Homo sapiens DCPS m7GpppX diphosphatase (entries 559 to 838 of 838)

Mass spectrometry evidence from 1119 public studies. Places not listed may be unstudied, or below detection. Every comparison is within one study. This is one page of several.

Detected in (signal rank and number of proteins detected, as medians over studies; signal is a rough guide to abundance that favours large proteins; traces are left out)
- OKF6/TERT1 cells	#2200 of 4100 (1 study)
- brown adipocytes	#1900 of 3100 (1 study)
- SKOV3-IP1 cells	#2700 of 6300 (1 study)
- colon cancer cells	#2700 of 6100 (1 study)
- hepatocyte spheroids	#1900 of 3200 (1 study)
- SK-HEP-1 cells	#2100 of 3600 (1 study)
- H1975 cells	#1900 of 3000 (1 study)
- stem cell-derived cerebral organoids	#2600 of 5600 (1 study)
- esophagus	#2600 of 5900 (2 studies, 2300 to 3000)
- ileum	#2000 of 3500 (1 study)
- KARPAS-45 cells	#2000 of 3400 (1 study)
- Hs 578T cells	#2600 of 5600 (2 studies, 1800 to 3400)
- Flp-In 293 cells	#3000 of 7700 (1 study)
- Huh7 cells (Homo sapiens with SARS coronavirus)	#2800 of 6500 (1 study)
- trophectoderm stem cells	#1900 of 3000 (1 study)
- HFFF-TERT fibroblasts	#2900 of 6900 (2 studies, 2600 to 3200)
- P12-ICHIKAWA cells	#2000 of 3300 (1 study)
- HFFF-TERT fibroblasts (Homo sapiens with Vaccinia virus)	#2900 of 6900 (2 studies, 2800 to 3000)
- NCH82 cells	#1800 of 2600 (1 study)
- HEK293 Flp-In cells	#3200 of 8400 (1 study)
- dentate gyrus	#2500 of 4900 (1 study)
- HFFF2 cells (Homo sapiens with Human betaherpesvirus 5)	#2900 of 6800 (1 study)
- subcutaneous adipose tissue	#2400 of 4800 (2 studies, 1400 to 3400)
- cytotrophoblast progenitor cells	#1900 of 2900 (1 study)
- cultured breast cell line	#3000 of 6900 (1 study)
- iPSC-derived cardiomyocytes	#2900 of 6400 (4 studies, 880 to 3000)
- IGROV1 cells	#2600 of 5200 (1 study)
- low-grade serous ovarian carcinoma cell lines	#2700 of 5500 (1 study)
- A549 cells (Homo sapiens with Severe acute respiratory syndrome coronavirus 2)	#2400 of 4500 (3 studies, 2000 to 2700)
- ALL-SIL cells	#2100 of 3300 (1 study)
- HFFF2 cells	#3000 of 6700 (1 study)
- endothelial cells	#2400 of 4300 (1 study)
- stratum corneum	#2200 of 3500 (1 study)
- nasal mucosa	#2300 of 4000 (1 study)
- Purkinje cells	#2100 of 3400 (1 study)
- cardiac organoids	#2700 of 5200 (2 studies)
- MIA PaCa-2 cells	#2800 of 5600 (8 studies, middle half 2400 to 3500)
- kidney tubulointerstitium	#3000 of 6800 (1 study)
- fibroblasts	#3200 of 7300 (3 studies, 1800 to 3200)
- ChiPS4 cells	#2300 of 3900 (1 study)
- bronchial epithelial cells (Homo sapiens with Severe acute respiratory syndrome-related coronavirus)	#2700 of 5400 (1 study)
- fibroblasts (Homo sapiens with Murine respirovirus)	#3200 of 7300 (1 study)
- A549-hACE2 cells	#3100 of 6700 (1 study)
- microglia	#3200 of 7200 (1 study)
- A549 cells (Homo sapiens with Human adenovirus C serotype 5)	#2800 of 5600 (1 study)
- NT2-D1 cells	#2600 of 4800 (1 study)
- NCI-H1568 cells	#3200 of 7200 (1 study)
- head and neck squamous cell carcinoma tumor	#3700 of 9200 (1 study)
- mesenchymal stem cells	#3200 of 6900 (2 studies, 3000 to 3400)
- A549-hACE2 cells (Homo sapiens with Severe acute respiratory syndrome coronavirus 2)	#3100 of 6700 (1 study)
- astrocytes (Homo sapiens with Human immunodeficiency virus 1 with Severe acute respiratory syndrome coronavirus 2)	#2900 of 5600 (1 study)
- iPSC-derived midbrain progenitor cells	#3200 of 6700 (1 study)
- carotid atherosclerotic plaque	#2600 of 4400 (1 study)
- HGEK-16 gingival keratinocytes (Homo sapiens with Aggregatibacter actinomycetemcomitans)	#2200 of 3300 (1 study)
- kidney organoids	#2400 of 3800 (2 studies, 2200 to 2600)
- monocyte-derived mature dendritic cells	#2400 of 3900 (1 study)
- bronchial epithelial cells (Homo sapiens with Severe acute respiratory syndrome coronavirus 2)	#2900 of 5400 (1 study)
- iPSC-derived neurons	#3200 of 6800 (6 studies, 2400 to 4300)
- bile duct	#2700 of 4600 (1 study)
- synovial fibroblasts	#3000 of 6000 (1 study)
- monocyte-derived mature dendritic cells (Homo sapiens with Human alphaherpesvirus 1)	#2500 of 3900 (1 study)
- HFF-1 cells (Homo sapiens with Human betaherpesvirus 5)	#2800 of 5100 (1 study)
- Huh7 cells (Homo sapiens with MERS coronavirus)	#3300 of 6900 (1 study)
- iPSC-derived macrophages	#3400 of 7200 (2 studies, 3100 to 3600)
- iPSC-derived astrocytes (Homo sapiens with JC polyomavirus)	#3400 of 7600 (1 study)
- KYSE-270 cells	#3600 of 8300 (1 study)
- EA.hy926 cells	#3500 of 7900 (2 studies, 2600 to 4500)
- AC16 cells	#3200 of 6500 (2 studies, 2800 to 3600)
- Caki-2 cells	#2300 of 3300 (1 study)
- high-grade glioma	#2700 of 4600 (1 study)
- NLF cells	#2400 of 3600 (1 study)
- pancreatic stellate cells	#2600 of 4200 (1 study)
- astrocytes (Homo sapiens with Severe acute respiratory syndrome coronavirus 2)	#3000 of 5600 (1 study)
- kidney tubular epithelial cells	#3800 of 9200 (1 study)
- right atrial appendage	#2500 of 3900 (1 study)
- right atrium	#2900 of 5200 (2 studies, 2700 to 3100)
- AGS cells	#2900 of 5300 (3 studies, 2500 to 3000)
- bone marrow mesenchymal progenitor cells	#2400 of 3500 (1 study)
- AC16 cells (Homo sapiens with Severe acute respiratory syndrome coronavirus 2)	#2700 of 4400 (1 study)
- A549 cells (Homo sapiens with Influenza B virus)	#3000 of 5300 (1 study)
- NCI-H660 cells	#4000 of 9500 (1 study)
- parietal cortex	#2500 of 3700 (1 study)
- craniopharyngioma	#2500 of 3600 (1 study)
- interventricular septum	#3000 of 5400 (1 study)
- induced hepatocytes	#3100 of 5900 (1 study)
- Huh7 cells (Homo sapiens with Severe acute respiratory syndrome coronavirus 2)	#3100 of 5900 (2 studies, 2900 to 3400)
- gingival fibroblasts (Homo sapiens with Human alphaherpesvirus 1)	#3000 of 5200 (1 study)
- monocyte-derived mature dendritic cells (Homo sapiens with Human alphaherpesvirus 2)	#2600 of 3900 (1 study)
- liver spheroids	#3200 of 5900 (1 study)
- T-REx-293 cells	#3500 of 7100 (2 studies, 3100 to 3900)
- bone marrow mesenchymal stromal cells	#3200 of 5800 (1 study)
- prefrontal cortex	#3900 of 8500 (1 study)
- astrocytes	#2700 of 4000 (3 studies, 1300 to 3100)
- blastocyst	#3200 of 5800 (1 study)
- dermal fibroblasts	#3300 of 5800 (7 studies, 2000 to 3900)
- hippocampus	#3000 of 4800 (1 study)
- bone marrow mesenchymal stem cells	#3200 of 5500 (2 studies, 2000 to 4400)
- CaOV3 cells	#3100 of 5000 (1 study)
- valve interstitial cells	#3800 of 7600 (1 study)
- soleus muscle	#3000 of 4700 (2 studies, 2100 to 3900)
- iPSC-derived cardiomyocyte differentiation culture	#2900 of 4400 (1 study)
- A1847 cells	#2900 of 4400 (1 study)
- left ventricle	#3300 of 5600 (4 studies, 2500 to 3600)
- white matter	#3700 of 6900 (1 study)
- RCC4 cells	#3600 of 6300 (1 study)
- hippocampal graft (Homo sapiens with Mus musculus)	#4000 of 7600 (1 study)
- left atrium	#3300 of 5300 (1 study)
- iPSC-derived astrocytes	#3800 of 6900 (2 studies, 3500 to 4200)
- U-87 MG cells	#4100 of 7900 (2 studies, 2900 to 5300)
- iPSC-derived endothelial cells	#3800 of 6700 (1 study)
- renal proximal tubular epithelial cells	#4100 of 7500 (1 study)
- giant cell tumor of bone cells	#4000 of 7000 (1 study)
- cerebral cortex	#3600 of 5600 (3 studies, 2000 to 3700)
- renal proximal tubular epithelial cells (Homo sapiens with BK polyomavirus)	#4200 of 7500 (1 study)
- perirhinal cortex	#3400 of 4900 (1 study)
- anterior lens capsule	#3500 of 5500 (1 study)
- metastatic pancreatic ductal adenocarcinoma tumor	#4000 of 7000 (1 study)
- osteosarcoma cells	#4100 of 7100 (1 study)
- intestinal organoid monolayers (Homo sapiens with microbial community)	#4000 of 6300 (1 study)
- iPSC-derived dopaminergic neurons	#4900 of 8800 (1 study)
- TIG-3 cells	#4300 of 6700 (1 study)
- 2-cell embryo	#4200 of 6100 (1 study)
- osteoblasts	#4900 of 7100 (1 study)
- OV231 cells	#4900 of 7200 (1 study)
- D283 Med cells	#6100 of 9600 (1 study)

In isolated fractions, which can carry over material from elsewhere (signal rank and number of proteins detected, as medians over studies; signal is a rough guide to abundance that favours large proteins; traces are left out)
- LS1034 cells, culture medium	#430 of 5700 (1 study)
- IMR-90 cells, soluble fraction	#660 of 7100 (1 study)
- LNCaP cells, extracellular vesicles	#560 of 3800 (1 study)
- H522 cells, culture medium	#340 of 1300 (1 study)
- THP-1 cells, culture medium	#470 of 2000 (1 study)
- MHCCLM3 cells, extracellular vesicles	#410 of 1500 (1 study)
- SW480 cells, culture medium	#790 of 5100 (1 study)
- MHCC97L cells, extracellular vesicles	#430 of 1500 (1 study)
- glioblastoma cells, culture medium	#570 of 2300 (1 study)
- HT-29 cells, culture medium	#600 of 2200 (1 study)
- BxPC-3 cells, culture medium	#660 of 2600 (1 study)
- 3D bone model, culture medium	#620 of 2300 (1 study)
- Caco-2 cells, culture medium	#620 of 2200 (1 study)
- COLO 205 cells, culture medium	#630 of 2200 (1 study)
- MDA-MB-231 cells, cytosol	#870 of 4200 (1 study)
- MDA-MB-231 cells, sheddome supernatant	#620 of 2100 (1 study)
- MDA-MB-231 cells, culture medium	#760 of 3000 (1 study)
- Jurkat cells, extracellular vesicles	#1000 of 3600 (1 study)
- colorectal cancer cell lines, culture medium	#1100 of 4100 (1 study)
- BEAS-2B cells, cytoplasm	#1100 of 3800 (1 study)
- fibroblasts, cytosol (Homo sapiens with Murine respirovirus)	#1300 of 5900 (1 study)
- pancreatic cancer cell lines, culture medium	#1100 of 4100 (1 study)
- fibroblasts, cytosol	#1400 of 6100 (1 study)
- lung cancer cell lines, culture medium	#1100 of 4100 (1 study)
- Huh7 cells, cytoplasm	#1700 of 5700 (1 study)

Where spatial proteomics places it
- cytosol	U2OS cells, Flp-In 293 cells, HEK293 cells, SGBS adipocytes, SGBS preadipocytes, HaCaT cells, iPSC-CMs, CFBE41o- cells, A549 cells

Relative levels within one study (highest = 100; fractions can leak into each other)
- haematopoietic and lymphoid cancer cell lines 100, skin cancer cell lines 81, prostate cancer cell lines 76, thyroid cancer cells 74, down to biliary tract cancer cell lines 32
- HCC1569 cells 100, HCC70 cells 65, SK-BR-3 cells 61, HCC1937 cells 59, down to HCC1954 cells 42
- T47D cells 100, BT-20 cells 93, SUM149PT cells 77, HCC1143 cells 69, down to HCC38 cells 46
- HT-29 cells 100, induced pluripotent stem cells 55, RKO cells 50
- KG-1a cells 100, OCI-AML2 cells 78, ME-1 cells 75, SKM-1 cells 73, down to RS4;11 cells 2
- A375 cells 100, SK-MEL-3 cells 71, SK-MEL-1 cells 57, SH-4 cells 50, down to G-361 cells 46
- TALL-104 cells 100, COG-LL-402h cells 80, COG-LL-356h cells 79, PEER cells 74, down to PF-382 cells 39
- SU.86.86 cells 100, TT cells 81, COR-L24 cells 66, KYSE-270 cells 27
- CAL-33 cells 100, Jurkat cells 66, HEK293T cells 53, SK-N-AS cells 48
- pelvis 100, vertebra 73, skull 49
- stromal vascular fraction 100, white adipose tissue 42
- PLC/PRF/5 cells 100, HLE cells 61, HuH-1 cells 46, HepG2 cells 46, down to Hep3B cells 23
- SK-MEL-2 cells 100, NCI-H2030 cells 76, NCI-H1975 cells 75, SK-MEL-147 cells 73, down to BLM cells 29
- AsPC-1 cells 100, PANC-1 cells 54, HPAC cells 44, Panc 10.05 cells 31, down to MIA PaCa-2 cells 20
- PLC/PRF/5 cells 100, HLE cells 61, HuH-1 cells 47, HepG2 cells 46, down to Hep3B cells 23
- NCI-H23 cells culture medium 100, NCI-H1437 cells culture medium 81, NCI-H1975 cells culture medium 36
- A2780 cells 100, IGROV1 cells 43, JHOC-5 cells 40, SK-OV-3 cells 37, down to ES-2 cells 14
- fractions of neural stem cells: cytosol 100, whole 84, nucleus 23
- fractions of HEK293T cells: whole 100, microsomes 60, REEP5-positive ER membrane vesicles 32

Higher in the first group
- long-term zinc treatment vs untreated [human 22Rv1 prostate cancer cells]: 2× (n=3)
- PeS-9 (4 µM, 48 h) vs DMSO vehicle [human 22Rv1 prostate cancer cells]: 1.5× (n=3)
- 3D culture vs 2D culture [human C3A hepatocellular carcinoma cells]: 1.6× (n=3)
- SARS-CoV-2 infection (24 h) vs mock [human Calu-3 cells]: 1.8× (n=3)
- day 43 vs day 0 of differentiation [human cerebral organoids derived from stem cells]: 1.4× (n=4)
- day 70 vs day 0 of differentiation [human cerebral organoids derived from stem cells]: 1.5× (n=4)
- day 120 vs day 0 of differentiation [human cerebral organoids derived from stem cells]: 1.4× (n=4)
- 120 days of differentiation vs undifferentiated stem cells [human neocortex-derived neuroepithelial stem cell cultures]: 1.5× (n=2)
- MRPS27 knockout vs wild type [human HEK293 cells]: 1.5× (n=4)
- MRPS31 knockout vs wild type [human HEK293 cells]: 2.2× (n=4)
- SDHA knockout vs control [human HEK293 cells]: 1.5× (n=3)
- HNF4A DNA-binding domain deletion vs wild type, at day 16 [immature hepatocytes (day 16 of differentiation) derived from human embryonic stem cells]: 2.1× (n=4)
- JC polyomavirus infection (day 14) vs mock infection [small extracellular vesicles from the supernatant of human iPSC-derived astrocytes]: 3.1× (n=4)
- JC polyomavirus infection (day 28) vs mock infection [small extracellular vesicles from the supernatant of human iPSC-derived astrocytes]: quantified only in JCPyV D28 (n=4)
- chronic BRAF-inhibitor resistant vs parental, both DMSO-treated [human K029A melanoma cells]: 3.3× (n=3)
- day 34 vs day 22 of differentiation [kidney organoids differentiated from human induced pluripotent stem cells]: 2× (n=3)
- LNCaP prostate cancer cells vs benign RWPE-1 cells, both in MEM [human LNCaP prostate cancer cells vs human RWPE-1 benign prostate epithelial cells]: 1.7× (n=3)
- STARD7 shRNA knockdown vs control shRNA [human MCF7 breast cancer cells]: 1.6× (n=3)
- doxycycline-induced EWSR1-FLI1 knockdown vs untreated [human MHH-ES-1 Ewing sarcoma cells with doxycycline-inducible EWSR1-FLI1 shRNA]: 1.6× (n=3)
- 100 nM crenolanib vs DMSO control [extracellular vesicles secreted by human MOLM-14 acute myeloid leukemia cells]: 2.1× (n=3)
- 10 nM crenolanib plus 50 nM HPI-1 vs DMSO control [extracellular vesicles secreted by human MOLM-14 acute myeloid leukemia cells]: 2.1× (n=3)
- differentiation medium vs proliferation medium [immortalized human skeletal muscle cells (7304.1 line) in differentiation medium vs immortalized human skeletal muscle cells (7304.1 line) in proliferation medium]: 1.7× (n=3)
- radioresistant OE33R vs parental radiosensitive OE33P [human OE33 oesophageal adenocarcinoma cells]: 1.5× (n=4)
- 500 nM brequinar (7 days) vs DMSO [human PaTu-8902 pancreatic cancer cells]: 1.4× (n=3)
- 5 uM brequinar (7 days) vs DMSO [human PaTu-8902 pancreatic cancer cells]: 2.4× (n=3)
- cisplatin-induced drug-resistant cells vs parental [single human PC3 prostate cancer cells]: 1.6× (n=72)
- early-onset Alzheimer's disease vs age-matched cognitively unimpaired younger controls [post-mortem middle temporal lobe grey matter from human donors]: 2× (n=11)
- Sertoli cell only syndrome vs obstructive azoospermia with normal spermatogenesis [formalin-fixed paraffin-embedded testis biopsies from men with azoospermia]: 4.1× (n=9)
- TA shRNA knockdown vs no knockdown, both with doxycycline for 9 days [human WaGa Merkel cell carcinoma cells]: 1.7× (n=3)
- TA shRNA knockdown vs wild type (10 days) [human WaGa Merkel cell carcinoma cells]: 1.6× (n=3)
- etoposide-resistant WERI-ETOR vs parental WERI-RB1 [human WERI-RB1 retinoblastoma cells]: 1.7× (n=5)

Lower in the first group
- adrenocortical tumour vs normal adrenal tissue [adrenal gland tissue from children]: 1.6× (n=32)
- term vs second trimester gestation [extracellular vesicles isolated from human amniotic fluid]: 2× (n=6)
- osteogenic induction for 14 days vs growth medium (day 0), mock control cells [human ASC/TERT1 adipose-derived mesenchymal stem cells carrying an empty vector]: 2× (n=3)
- osteogenic induction for 14 days vs growth medium (day 0), control shRNA cells [human ASC/TERT1 adipose-derived mesenchymal stem cells carrying a control shRNA vector]: 1.6× (n=3)
- EBV infection (2 days) vs uninfected [primary B cells isolated from human peripheral blood and cultured]: 1.6× (n=3)
- EBV infection (4 days) vs uninfected [primary B cells isolated from human peripheral blood and cultured]: 2.9× (n=3)
- EBV infection (7 days) vs uninfected [primary B cells isolated from human peripheral blood and cultured]: 2.8× (n=3)
- EBV infection (14 days) vs uninfected [primary B cells isolated from human peripheral blood and cultured]: 2.3× (n=3)
- EBV infection (28 days) vs uninfected [primary B cells isolated from human peripheral blood and cultured]: 2.1× (n=3)
- paraquat (100 µM, 24 h) vs untreated [primary human brain microvascular endothelial cells]: 1.7× (n=3)
- INCB054329 vs vehicle in DSP-corrected organoids [human pluripotent stem cell-derived cardiac organoids (DM-matured) with corrected DSP gene]: 1.7× (n=4)
- 96 h after BCR stimulation vs before stimulation [primary chronic lymphocytic leukemia B cells from peripheral blood of patients, cultured ex vivo]: 1.7× (n=6)
- 1% O2 vs 20% O2 for 7 days [primary human coronary artery endothelial cells cultured for 7 days]: 1.6× (n=5)
- cortical organoids (BrainPhys medium) vs undifferentiated iPSCs [10-week cortical organoids differentiated from human induced pluripotent stem cells vs human induced pluripotent stem cells (UCLiOO017-A-1 line)]: 2.7× (n=3)
- Plasmax vs DMEM culture medium [human CRL-1620 brain cancer cells]: quantified only in DMEM (n=3)
- rosiglitazone vs solvent control [adipocytes differentiated in culture from stromal vascular fraction cells of human subcutaneous adipose tissue]: 1.5× (n=7)
- toxic epidermal necrolysis vs healthy skin [pan-cytokeratin-positive keratinocytes laser-microdissected from FFPE skin biopsies of people]: 1.7× (n=5)
- HA-tagged Orf9b expression vs mock, in TOM70 knockdown cells [human HEK293 cells grown on galactose medium]: quantified only in KD mock (n=4)
- cPDS vs untreated [human HEK293T cells]: 1.6× (n=5)
- day 12 of hepatogenic differentiation vs day 0 undifferentiated [human induced pluripotent stem cells undergoing hepatogenic differentiation]: 2.8× (n=4)
- narciclasine (24 h) vs DMSO [human HMC3 microglial cells]: 2.4× (n=3)
- Torin2 (24 h) vs DMSO [human HMC3 microglial cells]: 3.1× (n=3)
- ionizing radiation-induced senescence vs proliferating cells [human hTERT RPE-1 retinal pigment epithelial cells]: 2.7× (n=4)
- day 7 vs day 0 of differentiation [human imBMEP-A immortalized bone marrow erythroid progenitor cells]: 1.8× (n=8)
- induced hepatocytes vs iPSCs, both control [induced hepatocytes differentiated from human iPSCs in culture vs human induced pluripotent stem cells]: 2× (n=5)
- Ngn2-induced neurons (18 days) vs hiPSCs [human hiPSC-derived Ngn2-induced neurons vs human hiPSCs]: 2.7× (n=2)
- ATG12 knockout vs wild type [day-12 induced neurons derived from human H9 embryonic stem cells]: 1.5× (n=3)
- 9 days of differentiation vs undifferentiated iPSCs [human iPSC-derived NGN2-induced glial-free excitatory neurons (igNeurons) differentiated from iPSCs]: 2.8× (n=3)
- day 40 neurons vs undifferentiated iPSCs [human iPSC-derived NGN2-induced glial-free excitatory neurons (igNeurons) differentiated from iPSCs]: 4.8× (n=3)
- day 60 vs day 5 of maturation, wild type [human iPSC-derived cardiomyocytes]: 2.1× (n=3)
- day 7 of neuronal differentiation vs undifferentiated iPSCs [human KOLF2.1J iPSCs differentiated into neurons in culture]: 2.2× (n=5)
- day 10 of neuronal differentiation vs undifferentiated iPSCs [human KOLF2.1J iPSCs differentiated into neurons in culture]: 1.7× (n=5)
- day 14 of neuronal differentiation vs undifferentiated iPSCs [human KOLF2.1J iPSCs differentiated into neurons in culture]: 1.5× (n=5)
- day 21 of neuronal differentiation vs undifferentiated iPSCs [human KOLF2.1J iPSCs differentiated into neurons in culture]: 1.8× (n=5)
- day 28 of neuronal differentiation vs undifferentiated iPSCs [human KOLF2.1J iPSCs differentiated into neurons in culture]: 2.3× (n=5)
- day 4 of differentiation vs day 0 iPSCs [human Ff-I01 iPSCs differentiated into hepatocyte-like cells in 2D culture]: 1.5× (n=2)
- day 7 of differentiation vs day 0 iPSCs [human Ff-I01 iPSCs differentiated into hepatocyte-like cells in 2D culture]: 2.2× (n=3)
- day 9 of differentiation vs day 0 iPSCs [human Ff-I01 iPSCs differentiated into hepatocyte-like cells in 2D culture]: 2.3× (n=3)
- day 11 of differentiation vs day 0 iPSCs [human Ff-I01 iPSCs differentiated into hepatocyte-like cells in 2D culture]: 2.6× (n=3); this study has 3 more such comparisons
- basal-out suspension culture vs Matrigel culture, both in differentiation medium for 6 days [human jejunal enteroids derived from adult stem cells]: 2.3× (n=4)
- apical-out suspension culture vs Matrigel culture, both in differentiation medium for 6 days [human jejunal enteroids derived from adult stem cells]: 1.9× (n=4)
- classical Hodgkin lymphoma cells vs small lymphocytic lymphoma cells [laser-microdissected cells from FFPE lymph node tissue of a patient with composite lymphoma]: 2.1× (n=4, technical repeats)
- palbociclib (7 days) vs DMSO, in serum-containing medium [human MDA-MB-231 breast cancer cells]: 1.8× (n=2)
- palbociclib (7 days) vs DMSO, serum-free medium for the last 24 h [human MDA-MB-231 breast cancer cells]: 1.7× (n=3)
- palbociclib (7 days) vs DMSO [serum-free culture medium of human MDA-MB-231 breast cancer cells]: 1.3× (n=3)
- CPYPP (10 µM, 24 h) vs untreated [human MDA-MB-435 cells]: 1.6× (n=2)
- CAF-induced MDSC vs immature dendritic cells [monocyte-derived myeloid cells from healthy human blood donors]: 1.6× (n=3)
- day 8 vs day 0 of neuronal induction, 2D culture [human ReNcell neural stem cells differentiated into neurons]: 1.4× (n=2)
- day 18 vs day 0 of neuronal induction, 2D culture [human ReNcell neural stem cells differentiated into neurons]: 1.4× (n=2)
- day 8 vs day 0 of neuronal induction, 3D culture [human ReNcell neural stem cells differentiated into neurons]: 1.6× (n=2)
- day 18 vs day 0 of neuronal induction, 3D culture [human ReNcell neural stem cells differentiated into neurons]: 2.1× (n=2)
- palbociclib 6 days vs 2 days [human RPE1 cells arrested in G1 with palbociclib]: 1.4× (n=3)
- retinoic acid in 10% FBS for 6 days vs undifferentiated [human SH-SY5Y neuroblastoma cells]: 1.7× (n=3)
- 7 days after wounding vs 1 day after wounding [full-thickness skin biopsies from leg wounds of healthy older adults]: 1.4× (n=14)
- abrocitinib 4 weeks vs before treatment, lesional skin [skin tape strips from adults with moderate-to-severe atopic dermatitis, abrocitinib arm]: 2.4× (n=11)
- MZ1-resistant vs parental [human SUM159 breast cancer cells]: 1.7× (n=4)
- chronic vs acute stimulation at day 8 [in vitro stimulated primary human T cells]: 1.7× (n=3)
- TNF plus cycloheximide (4 h) vs before treatment [culture supernatant of human THP-1 cells]: 1.7× (n=4)
- PMA-differentiated M0 macrophages vs undifferentiated THP-1 monocytes [PMA-differentiated human THP-1 macrophages vs human THP-1 cells]: 2× (n=3)
- temozolomide for 21 days vs untreated [human U251 glioblastoma cells under continuous temozolomide treatment]: 1.6× (n=5)
- U266 EVs vs MM.1s EVs [extracellular vesicles from human U266 multiple myeloma cells vs extracellular vesicles from human MM.1s multiple myeloma cells]: 9.9× (n=3)

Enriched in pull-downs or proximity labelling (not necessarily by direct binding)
- EV RNA-tagged pull-down vs control, 3 h co-incubation [RNA-binding protein pull-downs from human Jurkat T cells co-incubated with EVs from RBE cells]: 3.3× (n=3)
- TLR7 probe vs IgG control [streptavidin pull-downs of cell-surface proximity-labelled human MEL562 melanoma cells]: 9.2× (n=3)

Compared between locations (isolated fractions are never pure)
- nucleus vs cytosol, resting cells [Homo sapiens CD4+ T cells]: 3.4× lower (n=3)
- membrane/organelle fraction vs cytosol, resting cells [Homo sapiens CD4+ T cells]: 2.4× lower (n=3)
- embryonic stem cells vs foreskin fibroblasts [Homo sapiens]: 1.6× higher (n=3)
- nuclear fraction vs cytoplasmic fraction [Homo sapiens HEK293F cells]: 3.7× lower (n=4)
- microsomes vs cell lysate [human HEK293T cells expressing cleavable epitope-tagged REEP5]: 1.7× lower (n=3)
- HepG2 cells vs PH5CH hepatocytes [Homo sapiens]: 1.7× higher (n=3)
- HLE cells vs PH5CH hepatocytes [Homo sapiens]: 2.1× higher (n=3)
- HT-29 cells vs iPSCs [Homo sapiens]: 1.8× higher (n=3)
- low-density vs normal-density neutrophils, both from G-CSF-treated donors [Homo sapiens]: 2.4× higher (n=6)
- nucleus vs whole cell input [human neural stem cells]: 3.5× lower (n=4)
- nucleus vs cytosol [human neural stem cells]: 4.2× lower (n=4)
- PC3 vs 22RV1 cells, both vehicle controls in full medium [Homo sapiens]: 2.1× lower (n=2)
- fast-twitch vs slow-twitch fibers, before training [Homo sapiens skeletal muscle fibers]: 1.8× higher (n=5)
- skull vs pelvis [Homo sapiens]: 2× lower (n=15)
- whole adipose tissue vs stromal vascular fraction [Homo sapiens]: 2.3× lower (n=7)

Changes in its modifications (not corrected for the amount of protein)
- K60 acetylation (Q96C86): HDAC3 knockout with catalytically inactive HDAC3 vs wild type [human HAP1 cells]: 1.5× lower (n=3)